14_3_3 domain-containing protein (GLYMA_14G176900) in Glycine max

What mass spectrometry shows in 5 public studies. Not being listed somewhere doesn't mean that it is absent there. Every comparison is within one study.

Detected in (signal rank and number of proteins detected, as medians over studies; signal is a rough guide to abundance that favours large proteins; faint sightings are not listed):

- root  rank 38 of 5500 (1 study)
- leaf  rank 180 of 4000 (2 studies, 130 to 230)
- radicle  rank 290 of 3100 (1 study)
- leaf (Glycine max with Tetranychus urticae)  rank 200 of 840 (1 study)
- miso (microbial community with Glycine max)  rank 380 of 1200 (1 study)

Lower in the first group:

- 50 mM CaCl2 vs water [radicles of germinating soybean seeds]: 1.8× (n=3)